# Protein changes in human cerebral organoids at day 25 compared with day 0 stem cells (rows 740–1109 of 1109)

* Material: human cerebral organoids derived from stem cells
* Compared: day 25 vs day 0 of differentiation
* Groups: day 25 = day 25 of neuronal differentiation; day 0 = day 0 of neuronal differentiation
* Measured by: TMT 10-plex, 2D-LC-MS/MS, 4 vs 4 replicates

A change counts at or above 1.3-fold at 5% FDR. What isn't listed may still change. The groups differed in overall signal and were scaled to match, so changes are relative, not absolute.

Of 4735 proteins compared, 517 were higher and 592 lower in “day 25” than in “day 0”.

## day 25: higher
* EVL [1.4x, 4/4 agree]
* TBCE [1.4x, 4/4 agree]
* NAGA [1.4x, 4/4 agree]
* TDP1 [1.4x, 2/2 agree]
* RBM12B [1.4x, 4/4 agree]
* ERLIN2 [1.4x, 4/4 agree]
* TM9SF1 [1.4x, 4/4 agree]
* CRAT [1.4x, 4/4 agree]
* SEPTIN2 [1.4x, 4/4 agree]
* MGAT2 [1.4x, 3/3 agree]
* AASDHPPT [1.4x, 4/4 agree]
* SRP9 [1.4x, 4/4 agree]
* LNPK [1.4x, 4/4 agree]
* RPS27A/UBC [1.4x, 4/4 agree]
* DPYSL4 [1.4x, 4/4 agree]
* NFASC [1.4x, 4/4 agree]
* YWHAZ [1.4x, 4/4 agree]
* GGH [1.4x, 4/4 agree]
* VKORC1 [1.4x, 4/4 agree]
* FSD1L [1.4x, 4/4 agree]
* TMEM65 [1.4x, 4/4 agree]
* CAP2 [1.4x, 4/4 agree]
* PLRG1 [1.4x, 4/4 agree]
* TERF2 [1.4x, 4/4 agree]
* SEPTIN7 [1.4x, 4/4 agree]
* RBM22 [1.4x, 4/4 agree]
* RSF1 [1.4x, 4/4 agree]
* NNT [1.4x, 4/4 agree]
* RALB [1.4x, 4/4 agree]
* HSD17B11 [1.4x, 4/4 agree]
* DCAKD [1.4x, 4/4 agree]
* AK3 [1.4x, 4/4 agree]
* GNAQ [1.4x, 4/4 agree]
* CAND1 [1.4x, 4/4 agree]
* SLC12A2 [1.4x, 4/4 agree]
* SLC44A2 [1.4x, 4/4 agree]
* TMSB10 [1.4x, 4/4 agree]
* HDGF [1.4x, 4/4 agree]
* ZC3H18 [1.4x, 4/4 agree]
* LEMD2 [1.4x, 4/4 agree]
* SYNE2 [1.4x, 4/4 agree]
* XPNPEP1 [1.4x, 4/4 agree]
* ARID2 [1.4x, 4/4 agree]
* FSCN1 [1.4x, 4/4 agree]
* ANKMY2 [1.4x, 4/4 agree]
* GLUL [1.4x, 4/4 agree]
* NCBP3 [1.4x, 3/3 agree]
* SFXN1 [1.4x, 4/4 agree]
* PIGT [1.4x, 4/4 agree]
* SHROOM2 [1.4x, 4/4 agree]
* FKBP9 [1.4x, 3/3 agree]
* NEFL [1.4x, 4/4 agree]
* CHD2 [1.4x, 4/4 agree]
* CPNE1 [1.4x, 4/4 agree]
* GSS [1.4x, 4/4 agree]
* LZTFL1 [1.4x, 4/4 agree]
* CD2BP2 [1.4x, 4/4 agree]
* SLC25A22 [1.4x, 4/4 agree]
* SARM1 [1.4x, 4/4 agree]
* RHOB [1.4x, 4/4 agree]
* DCLK2 [1.4x, 4/4 agree]
* UGDH [1.4x, 4/4 agree]
* SEPTIN3 [1.4x, 4/4 agree]
* CHMP3 [1.4x, 3/3 agree]
* SMARCA1 [1.4x, 4/4 agree]
* PTK7 [1.4x, 4/4 agree]
* SRSF9 [1.4x, 4/4 agree]
* PHF3 [1.4x, 3/3 agree]
* POGZ [1.4x, 4/4 agree]
* CELF4 [1.4x, 3/3 agree]
* TMEM245 [1.3x, 4/4 agree]
* HINT2 [1.3x, 4/4 agree]
* DPY19L1 [1.3x, 4/4 agree]
* NEO1 [1.3x, 4/4 agree]
* SBF1 [1.3x, 4/4 agree]
* UFL1 [1.3x, 4/4 agree]
* TUBA1A/TUBA3D/TUBA3C/… [1.3x, 4/4 agree]
* DBNL [1.3x, 4/4 agree]
* DAD1 [1.3x, 4/4 agree]
* NIPSNAP2 [1.3x, 4/4 agree]
* CELF2 [1.3x, 4/4 agree]
* HINT3 [1.3x, 4/4 agree]
* UBA2 [1.3x, 4/4 agree]
* FRYL [1.3x, 4/4 agree]
* TUBGCP3 [1.3x, 4/4 agree]
* CKB [1.3x, 4/4 agree]
* ZNF219 [1.3x, 4/4 agree]
* ALDH2 [1.3x, 4/4 agree]
* ABHD16A [1.3x, 4/4 agree]
* CDK5RAP3 [1.3x, 4/4 agree]
* SF3A3 [1.3x, 4/4 agree]
* KIF5B [1.3x, 4/4 agree]
* SUCLG2 [1.3x, 4/4 agree]
* FIBP [1.3x, 4/4 agree]
* ADK [1.3x, 4/4 agree]
* PMVK [1.3x, 4/4 agree]
* AMPH [1.3x, 4/4 agree]
* PRP4K [1.3x, 4/4 agree]
* TUBB4B [1.3x, 4/4 agree]
* ACIN1 [1.3x, 4/4 agree]
* SNRPA [1.3x, 4/4 agree]
* HSDL2 [1.3x, 4/4 agree]
* CD276 [1.3x, 4/4 agree]
* NAGK [1.3x, 4/4 agree]
* BSCL2 [1.3x, 4/4 agree]
* BNIP1 [1.3x, 4/4 agree]
* USP47 [1.3x, 4/4 agree]
* GPC3 [1.3x, 4/4 agree]
* DYNC1LI2 [1.3x, 4/4 agree]
* DDX23 [1.3x, 4/4 agree]
* PIGS [1.3x, 4/4 agree]
* KLC1 [1.3x, 4/4 agree]
* FMR1 [1.3x, 4/4 agree]
* ABI2 [1.3x, 4/4 agree]
* KCTD12 [1.3x, 4/4 agree]
* PGLS [1.3x, 4/4 agree]
* LLGL1 [1.3x, 4/4 agree]
* ARGLU1 [1.3x, 4/4 agree]
* PCYOX1 [1.3x, 4/4 agree]
* RBM8A [1.3x, 4/4 agree]
* NRCAM [1.3x, 4/4 agree]
* TENM2 [1.3x, 4/4 agree]
* TMEM97 [1.3x, 4/4 agree]
* HDGFL2 [1.3x, 4/4 agree]
* POMK [1.3x, 4/4 agree]
* RBM15B [1.3x, 4/4 agree]
* SF3A2 [1.3x, 4/4 agree]
* LSM14A [1.3x, 4/4 agree]
* SEC11A [1.3x, 4/4 agree]
* CYB5R3 [1.3x, 4/4 agree]
* TYMS [1.3x, 4/4 agree]
* ARHGDIA [1.3x, 4/4 agree]
* RCN2 [1.3x, 4/4 agree]
* GALE [1.3x, 4/4 agree]
* GPM6A [1.3x, 4/4 agree]
* ATP1B1 [1.3x, 4/4 agree]
* PXMP2 [1.3x, 4/4 agree]
* SLC25A12 [1.3x, 4/4 agree]
* TNC [1.3x, 4/4 agree]
* SUN1 [1.3x, 4/4 agree]
* SPCS3 [1.3x, 4/4 agree]
* PARK7 [1.3x, 4/4 agree]
* YWHAQ [1.3x, 4/4 agree]
* DCTN6 [1.3x, 4/4 agree]
* TMED1 [1.3x, 4/4 agree]
* CYB5B [1.3x, 4/4 agree]
* PIGK [1.3x, 4/4 agree]
* RAB2A [1.3x, 4/4 agree]

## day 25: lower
* MCM6 [1.5x, 4/4 agree]
* YBX3 [1.5x, 4/4 agree]
* HDLBP [1.5x, 4/4 agree]
* STAT3 [1.5x, 4/4 agree]
* CDC23 [1.5x, 4/4 agree]
* CAD [1.5x, 4/4 agree]
* CIAO1 [1.5x, 3/3 agree]
* NCAPD2 [1.5x, 4/4 agree]
* DIAPH1 [1.5x, 4/4 agree]
* TXNDC5 [1.5x, 4/4 agree]
* ERCC2 [1.5x, 3/3 agree]
* MT-CO2 [1.5x, 4/4 agree]
* DDX3X [1.5x, 4/4 agree]
* DHX29 [1.5x, 4/4 agree]
* WDR1 [1.4x, 4/4 agree]
* ACTN1 [1.4x, 4/4 agree]
* CAPN1 [1.4x, 4/4 agree]
* IMP3 [1.4x, 3/3 agree]
* SLC25A6 [1.4x, 4/4 agree]
* GLRX3 [1.4x, 4/4 agree]
* PNO1 [1.4x, 4/4 agree]
* NGDN [1.4x, 4/4 agree]
* MCM4 [1.4x, 4/4 agree]
* TMEM259 [1.4x, 3/3 agree]
* UTP6 [1.4x, 3/3 agree]
* DHX36 [1.4x, 4/4 agree]
* RRS1 [1.4x, 4/4 agree]
* LYAR [1.4x, 4/4 agree]
* YME1L1 [1.4x, 4/4 agree]
* REXO4 [1.4x, 4/4 agree]
* UQCRB [1.4x, 4/4 agree]
* IMP4 [1.4x, 4/4 agree]
* L2HGDH [1.4x, 4/4 agree]
* ECT2 [1.4x, 3/3 agree]
* UBE2K [1.4x, 4/4 agree]
* RCC2 [1.4x, 4/4 agree]
* CYB5A [1.4x, 4/4 agree]
* RPS16 [1.4x, 4/4 agree]
* NDUFA10 [1.4x, 4/4 agree]
* MRPS7 [1.4x, 4/4 agree]
* LARS1 [1.4x, 4/4 agree]
* NUDT9 [1.4x, 4/4 agree]
* MRPL38 [1.4x, 4/4 agree]
* ATIC [1.4x, 4/4 agree]
* PSMD4 [1.4x, 4/4 agree]
* MCCC2 [1.4x, 4/4 agree]
* GSPT1 [1.4x, 4/4 agree]
* PES1 [1.4x, 4/4 agree]
* PFN1 [1.4x, 4/4 agree]
* DDX27 [1.4x, 4/4 agree]
* STAT1 [1.4x, 4/4 agree]
* PABPC1 [1.4x, 4/4 agree]
* PHGDH [1.4x, 4/4 agree]
* MRPS11 [1.4x, 4/4 agree]
* PTCD3 [1.4x, 4/4 agree]
* RPS7 [1.4x, 4/4 agree]
* DDX56 [1.4x, 4/4 agree]
* LYPLA2 [1.4x, 4/4 agree]
* CAMKV [1.4x, 4/4 agree]
* UBR4 [1.4x, 4/4 agree]
* ARHGEF2 [1.4x, 4/4 agree]
* LACTB [1.4x, 4/4 agree]
* RPL13A [1.4x, 4/4 agree]
* USP10 [1.4x, 4/4 agree]
* SEH1L [1.4x, 4/4 agree]
* NDUFAF7 [1.4x, 4/4 agree]
* NARS1 [1.4x, 4/4 agree]
* POLDIP2 [1.4x, 4/4 agree]
* RRBP1 [1.4x, 4/4 agree]
* RPL4 [1.4x, 4/4 agree]
* RPS26/RPS26P11 [1.4x, 4/4 agree]
* SSBP1 [1.4x, 4/4 agree]
* C1QBP [1.4x, 4/4 agree]
* MRPS27 [1.4x, 4/4 agree]
* RPL15 [1.4x, 4/4 agree]
* ESYT2 [1.4x, 4/4 agree]
* GART [1.4x, 4/4 agree]
* EXOSC1 [1.4x, 4/4 agree]
* TUBA1C [1.4x, 4/4 agree]
* RPLP1 [1.4x, 4/4 agree]
* MRPL49 [1.4x, 4/4 agree]
* MRTO4 [1.4x, 4/4 agree]
* NDUFA4 [1.4x, 4/4 agree]
* SERPINH1 [1.4x, 4/4 agree]
* POLR1C [1.4x, 4/4 agree]
* UBP1 [1.4x, 3/3 agree]
* TIMM17B [1.4x, 4/4 agree]
* PLCH1 [1.4x, 4/4 agree]
* EIF3D [1.4x, 4/4 agree]
* MRPL20 [1.4x, 4/4 agree]
* ALDH18A1 [1.4x, 4/4 agree]
* NOL7 [1.4x, 4/4 agree]
* ASNS [1.4x, 4/4 agree]
* PDK3 [1.4x, 4/4 agree]
* ORC3 [1.4x, 4/4 agree]
* RPS3A [1.4x, 4/4 agree]
* ATL3 [1.4x, 4/4 agree]
* DCAF13 [1.4x, 4/4 agree]
* TRIM28 [1.4x, 4/4 agree]
* DDX46 [1.4x, 4/4 agree]
* SURF6 [1.4x, 4/4 agree]
* LIMS1 [1.4x, 4/4 agree]
* AFG3L2 [1.4x, 4/4 agree]
* USP9X/USP9Y [1.4x, 4/4 agree]
* LSM14B [1.4x, 4/4 agree]
* SYNJ2BP [1.4x, 4/4 agree]
* FAM136A [1.4x, 4/4 agree]
* ABCF1 [1.4x, 4/4 agree]
* RPS3 [1.4x, 4/4 agree]
* RPL6 [1.4x, 4/4 agree]
* MRPS31 [1.4x, 4/4 agree]
* NDUFA13 [1.4x, 4/4 agree]
* MRPL10 [1.4x, 4/4 agree]
* ECPAS [1.4x, 4/4 agree]
* TRAPPC3 [1.4x, 4/4 agree]
* MRPL19 [1.4x, 4/4 agree]
* NAA15 [1.4x, 4/4 agree]
* NAA10 [1.4x, 4/4 agree]
* CLPTM1 [1.4x, 4/4 agree]
* RPS17 [1.4x, 4/4 agree]
* RPL12 [1.4x, 4/4 agree]
* GLDC [1.4x, 4/4 agree]
* PTPN12 [1.4x, 4/4 agree]
* MMS19 [1.4x, 4/4 agree]
* NCAPH [1.4x, 4/4 agree]
* RPL22 [1.4x, 4/4 agree]
* PLD3 [1.4x, 4/4 agree]
* RPS5 [1.4x, 4/4 agree]
* HSPA5 [1.4x, 4/4 agree]
* RPL9 [1.4x, 4/4 agree]
* RPS10-NUDT3 [1.4x, 4/4 agree]
* FAM3C [1.4x, 4/4 agree]
* FKBP4 [1.4x, 4/4 agree]
* NOSIP [1.4x, 4/4 agree]
* RPS6KA1 [1.4x, 3/3 agree]
* SMN1 [1.4x, 4/4 agree]
* HSPBP1 [1.4x, 4/4 agree]
* FLII [1.4x, 4/4 agree]
* RPAP3 [1.4x, 4/4 agree]
* SMS [1.4x, 4/4 agree]
* TXNL1 [1.3x, 4/4 agree]
* GCDH [1.3x, 4/4 agree]
* RPS15 [1.3x, 4/4 agree]
* MRPS33 [1.3x, 4/4 agree]
* CBR1 [1.3x, 4/4 agree]
* MRPL45 [1.3x, 4/4 agree]
* ANKS1A [1.3x, 4/4 agree]
* NRDC [1.3x, 4/4 agree]
* ARL1 [1.3x, 4/4 agree]
* FLAD1 [1.3x, 4/4 agree]
* TMTC3 [1.3x, 4/4 agree]
* MAD2L2 [1.3x, 3/3 agree]
* TOMM34 [1.3x, 4/4 agree]
* RPS18 [1.3x, 4/4 agree]
* TOMM5 [1.3x, 4/4 agree]
* IDE [1.3x, 4/4 agree]
* HSPH1 [1.3x, 4/4 agree]
* RPL32 [1.3x, 4/4 agree]
* PDPR [1.3x, 4/4 agree]
* NOC2L [1.3x, 4/4 agree]
* TKT [1.3x, 4/4 agree]
* PHB1 [1.3x, 4/4 agree]
* MRPS30 [1.3x, 3/3 agree]
* DNAJA1 [1.3x, 4/4 agree]
* NUDCD1 [1.3x, 4/4 agree]
* HERC2 [1.3x, 4/4 agree]
* BMS1 [1.3x, 4/4 agree]
* ATXN2L [1.3x, 4/4 agree]
* SERBP1 [1.3x, 4/4 agree]
* CWC27 [1.3x, 4/4 agree]
* RBM19 [1.3x, 4/4 agree]
* NDUFB4 [1.3x, 4/4 agree]
* DDX47 [1.3x, 4/4 agree]
* MYL6 [1.3x, 4/4 agree]
* MRPL13 [1.3x, 4/4 agree]
* BRIX1 [1.3x, 4/4 agree]
* LONP1 [1.3x, 4/4 agree]
* KIF1A [1.3x, 4/4 agree]
* PEX1 [1.3x, 4/4 agree]
* RPL37A [1.3x, 4/4 agree]
* RANBP2 [1.3x, 4/4 agree]
* ATAD3A [1.3x, 4/4 agree]
* NDUFA9 [1.3x, 4/4 agree]
* RPL28 [1.3x, 4/4 agree]
* PGAM5 [1.3x, 4/4 agree]
* FXR1 [1.3x, 4/4 agree]
* EXOSC10 [1.3x, 4/4 agree]
* ADRM1 [1.3x, 4/4 agree]
* SACM1L [1.3x, 4/4 agree]
* PISD [1.3x, 4/4 agree]
* ATP1B3 [1.3x, 4/4 agree]
* UBE2C [1.3x, 4/4 agree]
* NFU1 [1.3x, 4/4 agree]
* RPLP0/RPLP0P6 [1.3x, 4/4 agree]
* ELP2 [1.3x, 4/4 agree]
* ALG1 [1.3x, 4/4 agree]
* FKBP8 [1.3x, 4/4 agree]
* KIFBP [1.3x, 4/4 agree]
* DHFR [1.3x, 4/4 agree]
* NCLN [1.3x, 4/4 agree]
* FNBP1L [1.3x, 4/4 agree]
* AUP1 [1.3x, 4/4 agree]
* MAT2A [1.3x, 4/4 agree]
* RPL30 [1.3x, 4/4 agree]
* GPX8 [1.3x, 4/4 agree]
* B4DLN1 – Mitochondrial dicarboxylate carrier [1.3x, 4/4 agree]
* NDUFA7 [1.3x, 4/4 agree]
* CAMSAP3 [1.3x, 4/4 agree]
* RPL18A [1.3x, 4/4 agree]
* SMC2 [1.3x, 4/4 agree]
* RABAC1 [1.3x, 3/3 agree]
* NCL [1.3x, 4/4 agree]
* PLAA [1.3x, 4/4 agree]
* PIK3R4 [1.3x, 3/3 agree]
* CCDC47 [1.3x, 4/4 agree]
* PAPSS1 [1.3x, 4/4 agree]
* DRG2 [1.3x, 4/4 agree]
* GTF2E1 [1.3x, 3/3 agree]
* DNAJC3 [1.3x, 4/4 agree]
* EIF3C/EIF3CL [1.3x, 4/4 agree]
* PSMD7 [1.3x, 4/4 agree]
* USP14 [1.3x, 4/4 agree]